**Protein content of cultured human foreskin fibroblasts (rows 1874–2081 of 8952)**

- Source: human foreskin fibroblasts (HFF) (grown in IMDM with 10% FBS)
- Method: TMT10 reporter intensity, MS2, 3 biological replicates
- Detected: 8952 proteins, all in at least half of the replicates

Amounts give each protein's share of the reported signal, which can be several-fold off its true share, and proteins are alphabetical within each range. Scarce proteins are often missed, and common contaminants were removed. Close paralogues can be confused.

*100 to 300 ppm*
- ACAP2 Arf-GAP with coiled-coil, ANK repeat and PH domain-containing protein 2 [Q15057]
- ACSL1 Long-chain-fatty-acid--CoA ligase 1 [P33121]
- AHCYL2 Adenosylhomocysteinase 3 [Q96HN2]
- AIP AH receptor-interacting protein [O00170]
- AKR7A2 Aflatoxin B1 aldehyde reductase member 2 [O43488]
- AKT1 RAC-alpha serine/threonine-protein kinase [P31749]
- ANAPC7 Anaphase-promoting complex subunit 7 [Q9UJX3]
- AP2A2 AP-2 complex subunit alpha-2 [O94973]
- AP3M1 AP-3 complex subunit mu-1 [Q9Y2T2]
- AP3S1 AP-3 complex subunit sigma-1 [Q92572]
- APP Amyloid-beta precursor protein [P05067]
- APRT Adenine phosphoribosyltransferase [P07741]
- ARHGAP17 Rho GTPase-activating protein 17 [Q68EM7]
- ARID1B AT-rich interactive domain-containing protein 1B [Q8NFD5]
- ARMCX3 Armadillo repeat-containing X-linked protein 3 [Q9UH62]
- ASH2L Set1/Ash2 histone methyltransferase complex subunit ASH2 [Q9UBL3]
- ATP1B3 Sodium/potassium-transporting ATPase subunit beta-3 [P54709]
- ATP5PD ATP synthase peripheral stalk subunit d, mitochondrial [O75947]
- ATP6V1H V-type proton ATPase subunit H [Q9UI12]
- BAG6 Large proline-rich protein BAG6 [P46379]
- BRIX1 Ribosome biogenesis protein BRX1 homolog [Q8TDN6]
- BROX BRO1 domain-containing protein BROX [Q5VW32]
- CAMSAP1 Calmodulin-regulated spectrin-associated protein 1 [Q5T5Y3]
- CARMIL1 F-actin-uncapping protein LRRC16A [Q5VZK9]
- CBL E3 ubiquitin-protein ligase CBL [P22681]
- CBR3 Carbonyl reductase [NADPH] 3 [O75828]
- CCDC93 Coiled-coil domain-containing protein 93 [Q567U6]
- CDC16 Cell division cycle protein 16 homolog [Q13042]
- CDC23 Cell division cycle protein 23 homolog [Q9UJX2]
- CDK12 Cyclin-dependent kinase 12 [Q9NYV4]
- CDK5RAP3 CDK5 regulatory subunit-associated protein 3 [Q96JB5]
- CECR2 Chromatin remodeling regulator CECR2 [Q9BXF3]
- CELF1 CUGBP Elav-like family member 1 [Q92879]
- CHAMP1 Chromosome alignment-maintaining phosphoprotein 1 [Q96JM3]
- CHMP4B Charged multivesicular body protein 4b [Q9H444]
- CLEC3B Tetranectin [P05452]
- CNBP CCHC-type zinc finger nucleic acid binding protein [P62633]
- CNN1 Calponin-1 [P51911]
- CNP 2',3'-cyclic-nucleotide 3'-phosphodiesterase [P09543]
- COMT Catechol O-methyltransferase [P21964]
- COPE Coatomer subunit epsilon [O14579]
- COX6C Cytochrome c oxidase subunit 6C [P09669]
- CPSF3 Cleavage and polyadenylation specificity factor subunit 3 [Q9UKF6]
- CRMP1 Dihydropyrimidinase-related protein 1 [E9PD68]
- CSTB Cystatin-B [P04080]
- CTBP1 C-terminal-binding protein 1 [Q13363]
- CTPS2 CTP synthase 2 [Q9NRF8]
- CUX1 Homeobox protein cut-like 1 [P39880]
- CWC27 Spliceosome-associated protein CWC27 homolog [Q6UX04]
- DAPK3 Death-associated protein kinase 3 [O43293]
- DCK Deoxycytidine kinase [P27707]
- DDX20 Probable ATP-dependent RNA helicase DDX20 [Q9UHI6]
- DEK Protein DEK [P35659]
- DGKA Diacylglycerol kinase alpha [P23743]
- DICER1 Endoribonuclease Dicer [Q9UPY3]
- DNAJB12 DnaJ homolog subfamily B member 12 [Q9NXW2]
- DPM1 Dolichol-phosphate mannosyltransferase subunit 1 [O60762]
- EIF2B4 [A0A087WTA5]
- EIF3J Eukaryotic translation initiation factor 3 subunit J [O75822]
- ELOB Elongin-B [Q15370]
- ENO2 Gamma-enolase [P09104]
- ESD S-formylglutathione hydrolase [P10768]
- FAF2 FAS-associated factor 2 [Q96CS3]
- FAM114A2 Protein FAM114A2 [Q9NRY5]
- FBL rRNA 2'-O-methyltransferase fibrillarin [P22087]
- FBLIM1 Filamin-binding LIM protein 1 [Q8WUP2]
- FDFT1 Squalene synthase [P37268]
- FKBP1A Peptidyl-prolyl cis-trans isomerase FKBP1A [P62942]
- FKBP7 Peptidyl-prolyl cis-trans isomerase FKBP7 [Q9Y680]
- FRAS1 Extracellular matrix organizing protein FRAS1 [Q86XX4]
- FUS RNA-binding protein FUS [P35637]
- FXR2 RNA-binding protein FXR2 [P51116]
- GJA1 Gap junction alpha-1 protein [P17302]
- GMFB Glia maturation factor beta [P60983]
- GNPDA1 Glucosamine-6-phosphate deaminase 1 [P46926]
- GSK3B Glycogen synthase kinase-3 beta [P49841]
- H1-10 Histone H1.10 [Q92522]
- HIBCH 3-hydroxyisobutyryl-CoA hydrolase, mitochondrial [Q6NVY1]
- HPRT1 Hypoxanthine-guanine phosphoribosyltransferase [P00492]
- IDH3A Isocitrate dehydrogenase [NAD] subunit alpha, mitochondrial [P50213]
- IDH3B Isocitrate dehydrogenase [NAD] subunit beta, mitochondrial [O43837]
- IFIT1 Antiviral innate immune response effector IFIT1 [P09914]
- IMPA1 Inositol monophosphatase 1 [P29218]
- INTS1 Integrator complex subunit 1 [Q8N201]
- IPO11 Importin-11 [Q9UI26]
- JPT2 Jupiter microtubule associated homolog 2 [Q9H910]
- LAMA4 Laminin subunit alpha-4 [Q16363]
- LAS1L Ribosomal biogenesis protein LAS1L [Q9Y4W2]
- MANBA Beta-mannosidase [O00462]
- MAP1S Microtubule-associated protein 1S [Q66K74]
- MAPK3 Mitogen-activated protein kinase 3 [P27361]
- MBOAT7 Membrane-bound acylglycerophosphatidylinositol O-acyltransferase MBOAT7 [Q96N66]
- MED1 Mediator of RNA polymerase II transcription subunit 1 [Q15648]
- MFN2 Mitofusin-2 [O95140]
- MICALL1 MICAL-like protein 1 [Q8N3F8]
- MIPEP Mitochondrial intermediate peptidase [Q99797]
- MMP3 Stromelysin-1 [P08254]
- MRPL39 Large ribosomal subunit protein mL39 [Q9NYK5]
- MXRA7 Matrix-remodeling-associated protein 7 [P84157]
- MYL9 Myosin regulatory light polypeptide 9 [P24844]
- NAPG Gamma-soluble NSF attachment protein [Q99747]
- NCOA5 Nuclear receptor coactivator 5 [Q9HCD5]
- NEDD8 Ubiquitin-like protein NEDD8 [Q15843]
- NELFB Negative elongation factor B [Q8WX92]
- NIFK MKI67 FHA domain-interacting nucleolar phosphoprotein [Q9BYG3]
- NME7 Nucleoside diphosphate kinase homolog 7 [Q9Y5B8]
- NPTN Neuroplastin [Q9Y639]
- NRAS GTPase NRas [P01111]
- NUDT5 ADP-sugar pyrophosphatase [Q9UKK9]
- NUTF2 Nuclear transport factor 2 [P61970]
- NXF1 Nuclear RNA export factor 1 [Q9UBU9]
- PALS1 Protein PALS1 [Q8N3R9]
- PBDC1 Protein PBDC1 [Q9BVG4]
- PEAK1 Inactive tyrosine-protein kinase PEAK1 [Q9H792]
- PFDN5 Prefoldin subunit 5 [Q99471]
- PI4KA Phosphatidylinositol 4-kinase alpha [P42356]
- PIK3R4 Phosphoinositide 3-kinase regulatory subunit 4 [Q99570]
- PIP5K1C Phosphatidylinositol 4-phosphate 5-kinase type-1 gamma [O60331]
- PLCH1 1-phosphatidylinositol 4,5-bisphosphate phosphodiesterase eta-1 [Q4KWH8]
- PLEKHA5 Pleckstrin homology domain-containing family A member 5 [Q9HAU0]
- PNPLA6 Patatin-like phospholipase domain-containing protein 6 [Q8IY17]
- PPAT Amidophosphoribosyltransferase [Q06203]
- PPIE Peptidyl-prolyl cis-trans isomerase E [Q9UNP9]
- PPIL4 Peptidyl-prolyl cis-trans isomerase-like 4 [Q8WUA2]
- PPIP5K2 Inositol hexakisphosphate and diphosphoinositol-pentakisphosphate kinase 2 [O43314]
- PPL Periplakin [O60437]
- PPP2CA Serine/threonine-protein phosphatase 2A catalytic subunit alpha isoform [P67775]
- PPP4R1 Serine/threonine-protein phosphatase 4 regulatory subunit 1 [Q8TF05]
- PPP6C Serine/threonine-protein phosphatase 6 catalytic subunit [O00743]
- PRRC1 Protein PRRC1 [Q96M27]
- PSMB2 Proteasome subunit beta type-2 [P49721]
- PSMB4 Proteasome subunit beta type-4 [P28070]
- PWP1 Periodic tryptophan protein 1 homolog [Q13610]
- QSOX1 Sulfhydryl oxidase 1 [O00391]
- RAB23 Ras-related protein Rab-23 [Q9ULC3]
- RAB8A Ras-related protein Rab-8A [P61006]
- RAC1 Ras-related C3 botulinum toxin substrate 1 [P63000]
- RAD23B UV excision repair protein RAD23 homolog B [P54727]
- RAVER1 Ribonucleoprotein PTB-binding 1 [Q8IY67]
- RBBP5 Retinoblastoma-binding protein 5 [Q15291]
- RBM3 RNA-binding protein 3 [P98179]
- RBM34 RNA-binding protein 34 [P42696]
- RELA Transcription factor p65 [Q04206]
- RER1 Protein RER1 [O15258]
- RFC2 Replication factor C subunit 2 [P35250]
- RNF214 RING finger protein 214 [Q8ND24]
- RP2 Protein XRP2 [O75695]
- RPL22 Large ribosomal subunit protein eL22 [P35268]
- RPL31 Large ribosomal subunit protein eL31 [P62899]
- RPS14 Small ribosomal subunit protein uS11 [P62263]
- RPS20 Small ribosomal subunit protein uS10 [P60866]
- RPS23 Small ribosomal subunit protein uS12 [P62266]
- RPS25 Small ribosomal subunit protein eS25 [P62851]
- RPS6KA1 Ribosomal protein S6 kinase alpha-1 [Q15418]
- RSU1 Ras suppressor protein 1 [Q15404]
- RTF1 RNA polymerase-associated protein RTF1 homolog [Q92541]
- SAFB2 Scaffold attachment factor B2 [Q14151]
- SAR1B Small COPII coat GTPase SAR1B [Q9Y6B6]
- SASH1 SAM and SH3 domain-containing protein 1 [O94885]
- SCAMP3 Secretory carrier-associated membrane protein 3 [O14828]
- SDAD1 Protein SDA1 homolog [Q9NVU7]
- SEC24A Protein transport protein Sec24A [O95486]
- SEC24B Protein transport protein Sec24B [O95487]
- SELENBP1 Methanethiol oxidase [Q13228]
- SEPTIN10 Septin-10 [Q9P0V9]
- SETDB1 Histone-lysine N-methyltransferase SETDB1 [Q15047]
- SETX Probable helicase senataxin [Q7Z333]
- SIN3A Paired amphipathic helix protein Sin3a [Q96ST3]
- SKIC8 Superkiller complex protein 8 [Q9GZS3]
- SMARCAD1 SWI/SNF-related matrix-associated actin-dependent regulator of chromatin subfamily A containing DEAD/H box 1 [Q9H4L7]
- SMARCD1 SWI/SNF-related matrix-associated actin-dependent regulator of chromatin subfamily D member 1 [Q96GM5]
- SNAP23 Synaptosomal-associated protein 23 [O00161]
- SPTLC1 Serine palmitoyltransferase 1 [O15269]
- SRC Proto-oncogene tyrosine-protein kinase Src [P12931]
- STAG2 Cohesin subunit SA-2 [Q8N3U4]
- STAU2 Double-stranded RNA-binding protein Staufen homolog 2 [Q9NUL3]
- STK39 STE20/SPS1-related proline-alanine-rich protein kinase [Q9UEW8]
- STX12 Syntaxin-12 [Q86Y82]
- STX7 Syntaxin-7 [O15400]
- SUCLG1 Succinate--CoA ligase [ADP/GDP-forming] subunit alpha, mitochondrial [P53597]
- SUMO1 Small ubiquitin-related modifier 1 [P63165]
- TACC1 Transforming acidic coiled-coil-containing protein 1 [O75410]
- TBC1D4 TBC1 domain family member 4 [O60343]
- THADA tRNA (32-2'-O)-methyltransferase regulator THADA [Q6YHU6]
- THOC1 THO complex subunit 1 [Q96FV9]
- TMED7 Transmembrane emp24 domain-containing protein 7 [Q9Y3B3]
- TOMM40 Mitochondrial import receptor subunit TOM40 homolog [O96008]
- TOR1AIP2 Torsin-1A-interacting protein 2 [Q8NFQ8]
- TRIP10 Cdc42-interacting protein 4 [Q15642]
- TUBGCP3 Gamma-tubulin complex component 3 [Q96CW5]
- TXNDC12 Thioredoxin domain-containing protein 12 [O95881]
- TXNDC17 Thioredoxin domain-containing protein 17 [Q9BRA2]
- UBAP2 Ubiquitin-associated protein 2 [Q5T6F2]
- UBE2K Ubiquitin-conjugating enzyme E2 K [P61086]
- UBXN4 UBX domain-containing protein 4 [Q92575]
- UGGT2 UDP-glucose:glycoprotein glucosyltransferase 2 [Q9NYU1]
- VCPIP1 Deubiquitinating protein VCPIP1 [Q96JH7]
- VIRMA Protein virilizer homolog [Q69YN4]
- VPS16 Vacuolar protein sorting-associated protein 16 homolog [Q9H269]
- VPS4B Vacuolar protein sorting-associated protein 4B [O75351]
- VPS52 Vacuolar protein sorting-associated protein 52 homolog [Q8N1B4]
- VWA8 von Willebrand factor A domain-containing protein 8 [A3KMH1]
- WDR82 WD repeat-containing protein 82 [Q6UXN9]
- XPO4 Exportin-4 [Q9C0E2]
- YWHAB 14-3-3 protein beta/alpha [P31946]
- ZMYND8 Zinc finger MYND-type containing 8 [A0A087WVZ6]
- ZNF318 Zinc finger protein 318 [Q5VUA4]
- ZPR1 Zinc finger protein ZPR1 [O75312]